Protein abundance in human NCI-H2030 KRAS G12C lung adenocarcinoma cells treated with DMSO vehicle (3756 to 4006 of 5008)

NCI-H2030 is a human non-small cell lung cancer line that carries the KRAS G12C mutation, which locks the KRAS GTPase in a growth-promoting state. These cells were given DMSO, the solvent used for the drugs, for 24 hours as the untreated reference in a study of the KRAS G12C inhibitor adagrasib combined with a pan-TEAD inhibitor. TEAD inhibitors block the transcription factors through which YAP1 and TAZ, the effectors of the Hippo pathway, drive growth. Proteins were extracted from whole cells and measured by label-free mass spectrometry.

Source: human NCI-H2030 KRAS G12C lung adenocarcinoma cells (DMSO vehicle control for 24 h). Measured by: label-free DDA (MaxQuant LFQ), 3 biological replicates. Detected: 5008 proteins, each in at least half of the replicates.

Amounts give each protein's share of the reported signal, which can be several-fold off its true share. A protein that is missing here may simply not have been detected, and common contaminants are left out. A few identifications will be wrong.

| gene name | description | amount (ppm) |
| --- | --- | --- |
| OXSM | 3-oxoacyl-[acyl-carrier-protein] synthase, mitochondrial | 24 |
| SUSD5 | Sushi domain-containing protein 5 | 24 |
| DAP | Death-associated protein 1 | 24 |
| RASSF2 | Ras association domain-containing protein 2 | 24 |
| C1orf122 | Uncharacterized protein C1orf122 | 24 |
| ARHGEF28 | Rho guanine nucleotide exchange factor 28 | 24 |
| CRIPT | Cysteine-rich PDZ-binding protein | 24 |
| PANX1 | Pannexin-1 | 24 |
| UBL7 | Ubiquitin-like protein 7 | 24 |
| WIPF1 | WAS/WASL-interacting protein family member 1 | 24 |
| C17orf75 | Protein Njmu-R1 | 24 |
| ERI1 | 3'-5' exoribonuclease 1 | 24 |
| SEPHS2 | Selenide, water dikinase 2 | 24 |
| RIOK1 | Serine/threonine-protein kinase RIO1 | 24 |
| VAMP8 | Vesicle-associated membrane protein 8 | 24 |
| SH3BGRL | Adapter SH3BGRL | 24 |
| RBBP5 | Retinoblastoma-binding protein 5 | 24 |
| ACSL1 | Long-chain-fatty-acid--CoA ligase 1 | 24 |
| RBPJ | Recombining binding protein suppressor of hairless | 24 |
| TMPPE | Transmembrane protein with metallophosphoesterase domain | 24 |
| AKT1S1 | Proline-rich AKT1 substrate 1 | 24 |
| VWA8 | von Willebrand factor A domain-containing protein 8 | 24 |
| B4GALT3 | Beta-1,4-galactosyltransferase 3 | 24 |
| SNX18 | Sorting nexin-18 | 24 |
| MRM3 | rRNA methyltransferase 3, mitochondrial | 24 |
| BICC1 | Protein bicaudal C homolog 1 | 24 |
| RPUSD2 | Pseudouridylate synthase RPUSD2 | 24 |
| UCKL1 | Uridine-cytidine kinase-like 1 | 24 |
| GBP1 | Guanylate-binding protein 1 | 24 |
| UBR5 | E3 ubiquitin-protein ligase UBR5 | 24 |
| BTAF1 | TATA-binding protein-associated factor 172 | 24 |
| B3GAT3 | Galactosylgalactosylxylosylprotein 3-beta-glucuronosyltransferase 3 | 24 |
| BET1 | BET1 homolog | 24 |
| ANKRD54 | Ankyrin repeat domain-containing protein 54 | 24 |
| CYB5A | Cytochrome b5 | 24 |
| FBLIM1 | Filamin-binding LIM protein 1 | 24 |
| PGM2L1 | Glucose 1,6-bisphosphate synthase | 24 |
| MMACHC | Cyanocobalamin reductase / alkylcobalamin dealkylase | 24 |
| MGAT1 | Alpha-1,3-mannosyl-glycoprotein 2-beta-N-acetylglucosaminyltransferase | 24 |
| RINT1 | RAD50-interacting protein 1 | 24 |
| HACL1 | 2-hydroxyacyl-CoA lyase 1 | 24 |
| PLIN2 | Perilipin-2 | 24 |
| ABHD12 | Lysophosphatidylserine lipase ABHD12 | 24 |
| TFB1M | Dimethyladenosine transferase 1, mitochondrial | 24 |
| MYO5C | Unconventional myosin-Vc | 24 |
| PDRG1 | p53 and DNA damage-regulated protein 1 | 24 |
| GOLGB1 | Golgin subfamily B member 1 | 24 |
| MEF2D | Myocyte-specific enhancer factor 2D | 24 |
| ARK2N | Protein ARK2N | 24 |
| USP19 | Ubiquitin carboxyl-terminal hydrolase 19 | 24 |
| HACD2 | Very-long-chain (3R)-3-hydroxyacyl-CoA dehydratase 2 | 24 |
| PNKP | Bifunctional polynucleotide phosphatase/kinase | 24 |
| ZNF30/ZFP14/ZFP30/… | Zinc finger protein 30 | 24 |
| MAPRE3 | Microtubule-associated protein RP/EB family member 3 | 24 |
| GPATCH11 | G patch domain-containing protein 11 | 24 |
| VPS41 | Vacuolar protein sorting-associated protein 41 homolog | 24 |
| FAM83H | Protein FAM83H | 24 |
| TTPAL | Alpha-tocopherol transfer protein-like | 24 |
| NRF1 | Nuclear respiratory factor 1 | 23 |
| MORF4L2 | Mortality factor 4-like protein 2 | 23 |
| SEMA3C | Semaphorin-3C | 23 |
| POM121 | Nuclear envelope pore membrane protein POM 121 | 23 |
| PKP3 | Plakophilin-3 | 23 |
| SNAPIN | SNARE-associated protein Snapin | 23 |
| FANCD2 | Fanconi anemia group D2 protein | 23 |
| NOP16 | Nucleolar protein 16 | 23 |
| IREB2 | Iron-responsive element-binding protein 2 | 23 |
| VIPAS39 | Spermatogenesis-defective protein 39 homolog | 23 |
| UBXN7 | UBX domain-containing protein 7 | 23 |
| HDHD2 | Haloacid dehalogenase-like hydrolase domain-containing protein 2 | 23 |
| NUP58 | Nucleoporin p58/p45 | 23 |
| WASH2P/WASH3P/WASHC1 | WAS protein family homolog 2 | 23 |
| LSS | Lanosterol synthase | 23 |
| PMM2 | Phosphomannomutase 2 | 23 |
| TPD52L1 | Tumor protein D53 | 23 |
| ZWILCH | Protein zwilch homolog | 23 |
| RAB2B | Ras-related protein Rab-2B | 23 |
| THEM4 | Acyl-coenzyme A thioesterase THEM4 | 23 |
| DDX55 | ATP-dependent RNA helicase DDX55 | 23 |
| RTN4IP1 | NAD(P)H oxidoreductase RTN4IP1, mitochondrial | 23 |
| SRPK2 | SRSF protein kinase 2 | 23 |
| NOMO2/NOMO3 | BOS complex subunit NOMO2 | 23 |
| EPB41L5 | Band 4.1-like protein 5 | 23 |
| KIFAP3 | Kinesin-associated protein 3 | 23 |
| SLC35F2 | Solute carrier family 35 member F2 | 23 |
| PHKB | Phosphorylase b kinase regulatory subunit beta | 23 |
| SMAD4 | Mothers against decapentaplegic homolog 4 | 23 |
| HDDC3 | Guanosine-3',5'-bis(diphosphate) 3'-pyrophosphohydrolase MESH1 | 23 |
| SCAF1 | Splicing factor, arginine/serine-rich 19 | 23 |
| MARK3 | MAP/microtubule affinity-regulating kinase 3 | 23 |
| FAM177A1 | Protein FAM177A1 | 23 |
| WASHC3 | WASH complex subunit 3 | 23 |
| VTI1B | Vesicle transport through interaction with t-SNAREs homolog 1B | 23 |
| ADARB2 | Double-stranded RNA-specific editase B2 | 23 |
| SMOC1 | SPARC-related modular calcium-binding protein 1 | 23 |
| TAF10 | Transcription initiation factor TFIID subunit 10 | 23 |
| RBBP6 | E3 ubiquitin-protein ligase RBBP6 | 23 |
| CCDC9 | Coiled-coil domain-containing protein 9 | 23 |
| POLR1D | DNA-directed RNA polymerases I and III subunit RPAC2 | 23 |
| ZNF185 | Zinc finger protein 185 | 23 |
| WDCP | WD repeat and coiled-coil-containing protein | 23 |
| SCAF8 | SR-related and CTD-associated factor 8 | 23 |
| PCIF1 | mRNA (2'-O-methyladenosine-N(6)-)-methyltransferase | 23 |
| CNOT6L | CCR4-NOT transcription complex subunit 6-like | 23 |
| XRCC4 | DNA repair protein XRCC4 | 23 |
| ACSF2 | Medium-chain acyl-CoA ligase ACSF2, mitochondrial | 23 |
| POLR1F | DNA-directed RNA polymerase I subunit RPA43 | 23 |
| DMD | Dystrophin | 23 |
| ISOC2 | Isochorismatase domain-containing protein 2 | 23 |
| COX17 | Cytochrome c oxidase copper chaperone | 23 |
| APOBEC3F | DNA dC->dU-editing enzyme APOBEC-3F | 23 |
| FAM98C | Protein FAM98C | 23 |
| DOHH | Deoxyhypusine hydroxylase | 23 |
| WDR89 | WD repeat-containing protein 89 | 22 |
| EED | Polycomb protein EED | 22 |
| ENPP4 | Bis(5'-adenosyl)-triphosphatase ENPP4 | 22 |
| NCDN | Neurochondrin | 22 |
| ADAM9 | Disintegrin and metalloproteinase domain-containing protein 9 | 22 |
| GTF3C4 | General transcription factor 3C polypeptide 4 | 22 |
| TAF4 | Transcription initiation factor TFIID subunit 4 | 22 |
| ESF1 | ESF1 homolog | 22 |
| DAB2 | Disabled homolog 2 | 22 |
| TRIM27 | Zinc finger protein RFP | 22 |
| ARL8A | ADP-ribosylation factor-like protein 8A | 22 |
| ANO10 | Anoctamin-10 | 22 |
| GTSE1 | G2 and S phase-expressed protein 1 | 22 |
| ACTR5 | Actin-related protein 5 | 22 |
| GABPA | GA-binding protein alpha chain | 22 |
| PPIP5K2 | Inositol hexakisphosphate and diphosphoinositol-pentakisphosphate kinase 2 | 22 |
| LRCH3 | DISP complex protein LRCH3 | 22 |
| URB2 | Unhealthy ribosome biogenesis protein 2 homolog | 22 |
| PCF11 | Pre-mRNA cleavage complex 2 protein Pcf11 | 22 |
| TRIM26 | Tripartite motif-containing protein 26 | 22 |
| BICD2 | Protein bicaudal D homolog 2 | 22 |
| PITPNC1 | Cytoplasmic phosphatidylinositol transfer protein 1 | 22 |
| CPNE8 | Copine-8 | 22 |
| PPFIA1 | Liprin-alpha-1 | 22 |
| MAP3K2 | Mitogen-activated protein kinase kinase kinase 2 | 22 |
| KHDC4 | KH homology domain-containing protein 4 | 22 |
| GAPVD1 | GTPase-activating protein and VPS9 domain-containing protein 1 | 22 |
| KDELR1 | ER lumen protein-retaining receptor 1 | 22 |
| TOR1A | Torsin-1A | 22 |
| MSH3 | DNA mismatch repair protein Msh3 | 22 |
| CD58 | Lymphocyte function-associated antigen 3 | 22 |
| CTU1 | Cytoplasmic tRNA 2-thiolation protein 1 | 22 |
| NELFE | Negative elongation factor E | 22 |
| COA7 | Cytochrome c oxidase assembly factor 7 | 22 |
| GTF3C1 | General transcription factor 3C polypeptide 1 | 22 |
| ALKBH1 | Nucleic acid dioxygenase ALKBH1 | 22 |
| ADD2 | Beta-adducin | 22 |
| C5orf24 | UPF0461 protein C5orf24 | 22 |
| TCP11L1 | T-complex protein 11-like protein 1 | 22 |
| KYAT3 | Kynurenine--oxoglutarate transaminase 3 | 22 |
| ISY1 | Pre-mRNA-splicing factor ISY1 homolog | 22 |
| ARHGAP12 | Rho GTPase-activating protein 12 | 22 |
| MTCL2 | Microtubule cross-linking factor 2 | 22 |
| LCMT1 | Leucine carboxyl methyltransferase 1 | 22 |
| SLC7A11 | Cystine/glutamate transporter | 22 |
| MTOR | Serine/threonine-protein kinase mTOR | 22 |
| TUBGCP3 | Gamma-tubulin complex component 3 | 22 |
| PDLIM2 | PDZ and LIM domain protein 2 | 22 |
| SMG5 | Nonsense-mediated mRNA decay factor SMG5 | 22 |
| PRAME | Melanoma antigen preferentially expressed in tumors | 22 |
| DST | Dystonin | 22 |
| CNOT10 | CCR4-NOT transcription complex subunit 10 | 22 |
| EIPR1 | EARP and GARP complex-interacting protein 1 | 22 |
| RASSF8 | Ras association domain-containing protein 8 | 22 |
| APOOL | MICOS complex subunit MIC27 | 22 |
| CUX1 | Homeobox protein cut-like 1 | 22 |
| EFNA1 | Ephrin-A1 | 22 |
| GGA1 | ADP-ribosylation factor-binding protein GGA1 | 22 |
| PI4KB | Phosphatidylinositol 4-kinase beta | 22 |
| TMEM87B | Transmembrane protein 87B | 22 |
| MKLN1 | Muskelin | 22 |
| TIMM10 | Mitochondrial import inner membrane translocase subunit Tim10 | 22 |
| METTL16 | RNA N(6)-adenosine-methyltransferase METTL16 | 22 |
| PDCD2L | Programmed cell death protein 2-like | 22 |
| RHOF | Rho-related GTP-binding protein RhoF | 22 |
| SPIN1 | Spindlin-1 | 22 |
| VIRMA | Protein virilizer homolog | 22 |
| ARMC8 | Armadillo repeat-containing protein 8 | 22 |
| RAB27B | Ras-related protein Rab-27B | 22 |
| OGA | Protein O-GlcNAcase | 22 |
| DIS3L2 | DIS3-like exonuclease 2 | 22 |
| BUB1 | Mitotic checkpoint serine/threonine-protein kinase BUB1 | 22 |
| ZNF609 | Zinc finger protein 609 | 22 |
| TEX264 | Testis-expressed protein 264 | 22 |
| THOC7 | THO complex subunit 7 | 21 |
| MCRIP1 | Mapk-regulated corepressor-interacting protein 1 | 21 |
| ITPRIP | Inositol 1,4,5-trisphosphate receptor-interacting protein | 21 |
| ACSF3 | Malonate--CoA ligase ACSF3, mitochondrial | 21 |
| RAB6B | Ras-related protein Rab-6B | 21 |
| STK38 | Serine/threonine-protein kinase 38 | 21 |
| DICER1 | Endoribonuclease Dicer | 21 |
| NCAPD3 | Condensin-2 complex subunit D3 | 21 |
| RAB23 | Ras-related protein Rab-23 | 21 |
| CRAT | Carnitine O-acetyltransferase | 21 |
| NOM1 | Nucleolar MIF4G domain-containing protein 1 | 21 |
| COG5 | Conserved oligomeric Golgi complex subunit 5 | 21 |
| TRNT1 | CCA tRNA nucleotidyltransferase 1, mitochondrial | 21 |
| UTP25 | U3 small nucleolar RNA-associated protein 25 homolog | 21 |
| DKK1 | Dickkopf-related protein 1 | 21 |
| SIRT1 | NAD-dependent protein deacetylase sirtuin-1 | 21 |
| GTPBP1 | GTP-binding protein 1 | 21 |
| GCSH | Glycine cleavage system H protein, mitochondrial | 21 |
| ASAP2 | Arf-GAP with SH3 domain, ANK repeat and PH domain-containing protein 2 | 21 |
| SLC35E1 | Solute carrier family 35 member E1 | 21 |
| OTULIN | Ubiquitin thioesterase otulin | 21 |
| CRELD2 | Protein disulfide isomerase CRELD2 | 21 |
| ZNF512 | Zinc finger protein 512 | 21 |
| ASAP1 | Arf-GAP with SH3 domain, ANK repeat and PH domain-containing protein 1 | 21 |
| RIPOR1 | Rho family-interacting cell polarization regulator 1 | 21 |
| ECT2 | Protein ECT2 | 21 |
| DAG1 | Dystroglycan 1 | 21 |
| CYP20A1 | Cytochrome P450 20A1 | 21 |
| NHSL1 | NHS-like protein 1 | 21 |
| WDSUB1 | WD repeat, SAM and U-box domain-containing protein 1 | 21 |
| PCYOX1L | Prenylcysteine oxidase 1-like | 21 |
| NFAT5 | Nuclear factor of activated T-cells 5 | 21 |
| FAM234A | Protein FAM234A | 21 |
| FMR1 | Fragile X messenger ribonucleoprotein 1 | 21 |
| GEMIN2 | Gem-associated protein 2 | 21 |
| MED1 | Mediator of RNA polymerase II transcription subunit 1 | 21 |
| PXK | PX domain-containing protein kinase-like protein | 21 |
| SERF2 | Small EDRK-rich factor 2 | 21 |
| SRFBP1 | Serum response factor-binding protein 1 | 21 |
| RGS20 | Regulator of G-protein signaling 20 | 21 |
| POP4 | Ribonuclease P protein subunit p29 | 21 |
| EXOC6 | Exocyst complex component 6 | 21 |
| CCDC22 | Coiled-coil domain-containing protein 22 | 21 |
| GNAQ | Guanine nucleotide-binding protein G(q) subunit alpha | 21 |
| FGD6 | FYVE, RhoGEF and PH domain-containing protein 6 | 21 |
| PIP4P2 | Type 2 phosphatidylinositol 4,5-bisphosphate 4-phosphatase | 21 |
| CLN3 | Battenin | 21 |
| MYD88 | Myeloid differentiation primary response protein MyD88 | 21 |
| NVL | Nuclear valosin-containing protein-like | 21 |
| ATP6AP1 | V-type proton ATPase subunit S1 | 21 |
| NAA30 | N-alpha-acetyltransferase 30 | 21 |
| TRMT2A | tRNA (uracil-5-)-methyltransferase homolog A | 21 |
| ANKRD44 | Serine/threonine-protein phosphatase 6 regulatory ankyrin repeat subunit B | 21 |
| PDZD8 | PDZ domain-containing protein 8 | 21 |
| ZMYND8 | MYND-type zinc finger-containing chromatin reader ZMYND8 | 21 |
| KLC4 | Kinesin light chain 4 | 21 |
| FBXO44 | F-box only protein 44 | 21 |
| BNIP1 | Vesicle transport protein SEC20 | 21 |
| POLR3D | DNA-directed RNA polymerase III subunit RPC4 | 21 |
| MPP1 | 55 kDa erythrocyte membrane protein | 21 |
| GRB7 | Growth factor receptor-bound protein 7 | 21 |
| RDH13 | Retinol dehydrogenase 13 | 21 |
| HMG20A | High mobility group protein 20A | 21 |
| PTPN14 | Tyrosine-protein phosphatase non-receptor type 14 | 21 |